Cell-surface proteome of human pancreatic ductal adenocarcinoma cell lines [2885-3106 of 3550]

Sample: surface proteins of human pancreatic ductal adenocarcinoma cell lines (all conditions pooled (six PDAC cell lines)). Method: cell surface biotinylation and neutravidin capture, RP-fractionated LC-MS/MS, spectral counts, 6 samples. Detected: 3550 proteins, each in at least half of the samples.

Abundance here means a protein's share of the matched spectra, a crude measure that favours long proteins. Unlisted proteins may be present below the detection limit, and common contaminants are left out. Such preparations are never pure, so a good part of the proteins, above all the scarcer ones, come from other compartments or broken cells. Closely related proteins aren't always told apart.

symbol	protein	share (ppm)	found_in
RBM15B	Putative RNA-binding protein 15B	21	3/6
LTBP3	Latent-transforming growth factor beta-binding protein 3	21	3/6
SEC61A1	Protein transport protein Sec61 subunit alpha isoform 1	21	5/6
RELA	Isoform of Q04206, Transcription factor p65	21	4/6
CEBPZ	CCAAT/enhancer-binding protein zeta	21	3/6
DKK1	Dickkopf-related protein 1	21	3/6
ECSCR	Endothelial cell-specific chemotaxis regulator	21	3/6
REXO2	Oligoribonuclease, mitochondrial	21	5/6
P3H1	Prolyl 3-hydroxylase 1	21	4/6
MTMR14	Phosphatidylinositol-3,5-bisphosphate 3-phosphatase MTMR14	21	4/6
TMX2	Thioredoxin-related transmembrane protein 2	21	5/6
PCID2	PCI domain-containing protein 2	21	5/6
PEX19	Peroxisomal biogenesis factor 19	21	4/6
PLAA	Phospholipase A-2-activating protein	21	4/6
FKBP7	Peptidyl-prolyl cis-trans isomerase FKBP7	21	4/6
CGGBP1	CGG triplet repeat-binding protein 1	21	4/6
HSP90AA4P	Putative heat shock protein HSP 90-alpha A4	21	4/6
MAN2B1	Lysosomal alpha-mannosidase	21	4/6
DHTKD1	2-oxoadipate dehydrogenase complex component E1	21	5/6
MRPL57	Large ribosomal subunit protein mL63	21	5/6
RABGAP1L	Rab GTPase-activating protein 1-like	21	6/6
BRI3BP	BRI3-binding protein	21	6/6
CTH	Cystathionine gamma-lyase	21	6/6
SLC35B2	Adenosine 3'-phospho 5'-phosphosulfate transporter 1	21	4/6
ABCB7	Iron-sulfur clusters transporter ABCB7, mitochondrial	21	5/6
LYRM7	Complex III assembly factor LYRM7	21	5/6
DHFR	Dihydrofolate reductase	21	5/6
DRG2	Developmentally-regulated GTP-binding protein 2	21	5/6
TIMM17B	Mitochondrial import inner membrane translocase subunit Tim17-B	20	4/6
GBP1	Guanylate-binding protein 1	20	4/6
ARHGEF1	Rho guanine nucleotide exchange factor 1	20	5/6
GSTZ1	Maleylacetoacetate isomerase	20	4/6
MFSD10	Major facilitator superfamily domain-containing protein 10	20	4/6
RAB32	Ras-related protein Rab-32	20	4/6
MX2	Interferon-induced GTP-binding protein Mx2	20	3/6
NAA25	N-alpha-acetyltransferase 25, NatB auxiliary subunit	20	5/6
GCLC	Glutamate--cysteine ligase catalytic subunit	20	4/6
TMUB2	Transmembrane and ubiquitin-like domain-containing protein 2	20	4/6
DNAJB12	DnaJ homolog subfamily B member 12	20	4/6
CYP20A1	Cytochrome P450 20A1	20	3/6
SRSF11	Serine/arginine-rich splicing factor 11	20	3/6
NABP2	SOSS complex subunit B1	20	3/6
SLC30A7	Zinc transporter 7	20	5/6
SCLY	Selenocysteine lyase	20	5/6
IMUP	Immortalization up-regulated protein	20	3/6
MRPS9	Small ribosomal subunit protein uS9m	20	3/6
SURF1	Surfeit locus protein 1	20	5/6
GDAP1	Ganglioside-induced differentiation-associated protein 1	20	4/6
PFDN6	Prefoldin subunit 6	20	5/6
LOXL2	Lysyl oxidase homolog 2	20	5/6
CBLL1	E3 ubiquitin-protein ligase Hakai	20	4/6
KIAA1191	Putative monooxygenase p33MONOX	20	4/6
LGALS9	Galectin-9	20	4/6
SPAG1	Sperm-associated antigen 1	20	4/6
ANXA9	Annexin A9	20	4/6
NUDT15	Nucleotide triphosphate diphosphatase NUDT15	20	4/6
RABGGTA	Geranylgeranyl transferase type-2 subunit alpha	20	3/6
MMAB	Corrinoid adenosyltransferase MMAB	20	3/6
EPS15	Epidermal growth factor receptor substrate 15	20	3/6
THSD4	Thrombospondin type-1 domain-containing protein 4	20	3/6
GRSF1	G-rich sequence factor 1	20	3/6
SAR1B	Small COPII coat GTPase SAR1B	20	3/6
RAB8B	Ras-related protein Rab-8B	20	3/6
SH3GL1	Endophilin-A2	20	3/6
GSTT1	Glutathione S-transferase theta-1	20	3/6
SEC23IP	SEC23-interacting protein	20	5/6
CASP3	Caspase-3	20	4/6
TRMT61A	tRNA (adenine(58)-N(1))-methyltransferase catalytic subunit TRMT61A	20	4/6
BCL10	B-cell lymphoma/leukemia 10	20	4/6
EIF1AY	Eukaryotic translation initiation factor 1A, Y-chromosomal	20	4/6
ACYP1	Acylphosphatase-1	20	4/6
GSPT2	Eukaryotic peptide chain release factor GTP-binding subunit ERF3B	20	4/6
CLINT1	Clathrin interactor 1	20	3/6
MRPL43	Large ribosomal subunit protein mL43	19	4/6
SEPHS1	Selenide, water dikinase 1	19	4/6
TAF7	Transcription initiation factor TFIID subunit 7	19	4/6
RGS10	Regulator of G-protein signaling 10	19	4/6
EARS2	Nondiscriminating glutamyl-tRNA synthetase EARS2, mitochondrial	19	4/6
KMT2A	Histone-lysine N-methyltransferase 2A	19	4/6
CXCL5	C-X-C motif chemokine 5	19	4/6
MALSU1	Mitochondrial assembly of ribosomal large subunit protein 1	19	4/6
TMCC1	Transmembrane and coiled-coil domains protein 1	19	4/6
FAU	Ubiquitin-like FUBI-ribosomal protein eS30 fusion protein	19	5/6
AGPAT3	1-acyl-sn-glycerol-3-phosphate acyltransferase gamma	19	3/6
UGT8	2-hydroxyacylsphingosine 1-beta-galactosyltransferase	19	4/6
UIMC1	BRCA1-A complex subunit RAP80	19	4/6
CMC2	COX assembly mitochondrial protein 2 homolog	19	4/6
POLR2B	DNA-directed RNA polymerase II subunit RPB2	19	4/6
ACACA	Acetyl-CoA carboxylase 1	19	4/6
ZNHIT6	Box C/D snoRNA protein 1	19	5/6
CTDP1	RNA polymerase II subunit A C-terminal domain phosphatase	19	4/6
LIG3	DNA ligase 3	19	4/6
MRPL10	Large ribosomal subunit protein uL10m	19	5/6
SCO2	Protein SCO2 homolog, mitochondrial	19	4/6
GOLPH3	Golgi phosphoprotein 3	19	4/6
GMFG	Glia maturation factor gamma	19	3/6
ARHGAP29	Rho GTPase-activating protein 29	19	3/6
PTPN6	Tyrosine-protein phosphatase non-receptor type 6	19	3/6
GNA11	Guanine nucleotide-binding protein subunit alpha-11	19	3/6
PEX13	Peroxisomal membrane protein PEX13	19	3/6
HID1	Protein HID1	19	4/6
INHBA	Inhibin beta A chain	19	4/6
CDK7	Cyclin-dependent kinase 7	19	3/6
GLG1	Golgi apparatus protein 1	19	3/6
EP300	Histone acetyltransferase p300	19	5/6
ARPIN	Arpin	19	5/6
BNIP1	Vesicle transport protein SEC20	19	5/6
NCBP2AS2	Protein NCBP2AS2	19	4/6
MRPL33	Large ribosomal subunit protein bL33m	19	5/6
NUDCD3	NudC domain-containing protein 3	19	5/6
GPR180	Integral membrane protein GPR180	18	4/6
NKIRAS2	NF-kappa-B inhibitor-interacting Ras-like protein 2	18	5/6
TRIP4	Activating signal cointegrator 1	18	3/6
EPN1	Epsin-1	18	5/6
ITCH	E3 ubiquitin-protein ligase Itchy homolog	18	5/6
CRELD1	Protein disulfide isomerase CRELD1	18	3/6
EIF2B3	Translation initiation factor eIF2B subunit gamma	18	4/6
HMBS	Porphobilinogen deaminase	18	4/6
SMN1	Survival motor neuron protein	18	5/6
TMEM68	DGAT1/2-independent enzyme synthesizing storage lipids	18	5/6
DDAH2	Putative hydrolase DDAH2	18	3/6
CD69	Early activation antigen CD69	18	3/6
PROM2	Prominin-2	18	4/6
TRIAP1	TP53-regulated inhibitor of apoptosis 1	18	4/6
POLR2I	DNA-directed RNA polymerase II subunit RPB9	18	4/6
MDC1	Mediator of DNA damage checkpoint protein 1	18	6/6
IRF3	Interferon regulatory factor 3	18	4/6
SMNDC1	Survival of motor neuron-related-splicing factor 30	18	3/6
PPP1R13L	RelA-associated inhibitor	18	3/6
RNASEH2C	Ribonuclease H2 subunit C	18	3/6
DIP2B	Disco-interacting protein 2 homolog B	18	4/6
TIMM10	Mitochondrial import inner membrane translocase subunit Tim10	18	3/6
NOP14	Nucleolar protein 14	18	4/6
ZMAT2	Zinc finger matrin-type protein 2	18	4/6
KBTBD11	Kelch repeat and BTB domain-containing protein 11	18	4/6
EHD2	EH domain-containing protein 2	18	4/6
AJUBA	LIM domain-containing protein ajuba	18	4/6
RARS2	Probable arginine--tRNA ligase, mitochondrial	18	4/6
RBM15	RNA-binding protein 15	18	4/6
CNTFR	Ciliary neurotrophic factor receptor subunit alpha	18	3/6
STAM2	Signal transducing adapter molecule 2	18	4/6
UBL4A	Ubiquitin-like protein 4A	18	4/6
ASH2L	Set1/Ash2 histone methyltransferase complex subunit ASH2	18	4/6
AAAS	Aladin	18	4/6
RBM10	RNA-binding protein 10	18	3/6
RABAC1	Prenylated Rab acceptor protein 1	18	5/6
THOC5	THO complex subunit 5	18	4/6
GTF2H4	General transcription factor IIH subunit 4	18	4/6
MYO18A	Unconventional myosin-XVIIIa	17	3/6
FNTA	Protein farnesyltransferase/geranylgeranyltransferase type-1 subunit alpha	17	3/6
ABT1	Activator of basal transcription 1	17	4/6
MIPEP	Mitochondrial intermediate peptidase	17	4/6
PPP4R3A	Serine/threonine-protein phosphatase 4 regulatory subunit 3A	17	3/6
DERPC	Decreased expression in renal and prostate cancer protein	17	3/6
ARPP19	cAMP-regulated phosphoprotein 19	17	3/6
XXYLT1	Xyloside xylosyltransferase 1	17	4/6
MACC1	Metastasis-associated in colon cancer protein 1	17	4/6
ARL6IP1	ADP-ribosylation factor-like protein 6-interacting protein 1	17	4/6
SDCBP2	Syntenin-2	17	4/6
PTCD3	Small ribosomal subunit protein mS39	17	4/6
ANLN	Anillin	17	3/6
COX7C	Cytochrome c oxidase subunit 7C, mitochondrial	17	3/6
RNF113A	E3 ubiquitin-protein ligase RNF113A	17	3/6
CAMLG	Guided entry of tail-anchored proteins factor CAMLG	17	3/6
COPS8	COP9 signalosome complex subunit 8	17	4/6
RPP25	Ribonuclease P protein subunit p25	17	4/6
RUSF1	RUS family member 1	17	4/6
NFIC	Nuclear factor 1 C-type	17	4/6
YIPF3	Protein YIPF3	17	4/6
GUK1	Guanylate kinase	17	4/6
PTGES	Prostaglandin E synthase	17	4/6
NXF1	Nuclear RNA export factor 1	17	3/6
CBFB	Core-binding factor subunit beta	17	5/6
ABI1	Abl interactor 1	17	5/6
VCPIP1	Deubiquitinating protein VCPIP1	17	4/6
TCEANC2	Transcription elongation factor A N-terminal and central domain-containing protein 2	17	4/6
PPP4R2	Serine/threonine-protein phosphatase 4 regulatory subunit 2	17	4/6
RABL6	Rab-like protein 6	17	4/6
ADPGK	ADP-dependent glucokinase	17	3/6
C9orf78	Splicing factor C9orf78	17	3/6
KRR1	KRR1 small subunit processome component homolog	17	3/6
MRPL51	Large ribosomal subunit protein mL51	17	3/6
PRRC2B	Protein PRRC2B	17	3/6
LENG9	Leukocyte receptor cluster member 9	17	3/6
AP1M2	AP-1 complex subunit mu-2	17	3/6
QTRT2	Queuine tRNA-ribosyltransferase accessory subunit 2	17	4/6
UTRN	Utrophin	17	3/6
SMCHD1	Structural maintenance of chromosomes flexible hinge domain-containing protein 1	16	3/6
RTF1	RNA polymerase-associated protein RTF1 homolog	16	3/6
BAIAP2	BAR/IMD domain-containing adapter protein 2	16	3/6
SLC9A1	Sodium/hydrogen exchanger 1	16	4/6
COX19	Cytochrome c oxidase assembly protein COX19	16	3/6
UBFD1	Ubiquitin domain-containing protein UBFD1	16	4/6
IRF9	Interferon regulatory factor 9	16	4/6
STRN	Striatin	16	4/6
HIGD2A	HIG1 domain family member 2A, mitochondrial	16	4/6
APTX	Aprataxin	16	4/6
ZPR1	Zinc finger protein ZPR1	16	3/6
ESAM	Endothelial cell-selective adhesion molecule	16	3/6
NCBP2	Nuclear cap-binding protein subunit 2	16	3/6
DHX36	ATP-dependent DNA/RNA helicase DHX36	16	3/6
NR3C1	Glucocorticoid receptor	16	3/6
PXMP4	Peroxisomal membrane protein 4	16	3/6
OPTN	Optineurin	16	3/6
RAP1GDS1	Rap1 GTPase-GDP dissociation stimulator 1	16	3/6
CDK5	Cyclin-dependent kinase 5	16	3/6
NUCKS1	Nuclear ubiquitous casein and cyclin-dependent kinase substrate 1	16	3/6
MAPK9	Mitogen-activated protein kinase 9	16	5/6
GMPPA	Mannose-1-phosphate guanylyltransferase regulatory subunit alpha	16	6/6
TMEM59	Transmembrane protein 59	16	6/6
DMAC2	Distal membrane-arm assembly complex protein 2	16	4/6
L2HGDH	L-2-hydroxyglutarate dehydrogenase, mitochondrial	16	3/6
POP1	Ribonucleases P/MRP protein subunit POP1	16	3/6
NUDT19	Acyl-coenzyme A diphosphatase NUDT19	16	3/6
WASHC4	WASH complex subunit 4	16	4/6
JMJD6	Bifunctional arginine demethylase and lysyl-hydroxylase JMJD6	16	3/6
SEZ6L2	Seizure 6-like protein 2	16	3/6
NFATC2IP	NFATC2-interacting protein	16	4/6
EHHADH	Peroxisomal bifunctional enzyme	16	4/6
CDCA3	Cell division cycle-associated protein 3	16	5/6
SUPT16H	FACT complex subunit SPT16	16	5/6
BUD23	18S rRNA (guanine-N(7))-methyltransferase	16	4/6